== 6-phosphogluconolactonase (6PGL), Salmo salar ==

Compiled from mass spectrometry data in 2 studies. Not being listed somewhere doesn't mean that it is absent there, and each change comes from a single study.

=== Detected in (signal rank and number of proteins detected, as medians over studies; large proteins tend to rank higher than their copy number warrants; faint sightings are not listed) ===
- skin mucus — #460 of 860 (1 study)
- telencephalon — #2700 of 9700 (1 study)
- cerebellum — #3100 of 9300 (1 study)
- medulla oblongata — #3700 of 9100 (1 study)
- optic tectum — #3800 of 9400 (1 study)
- pituitary gland — #5300 of 9400 (1 study)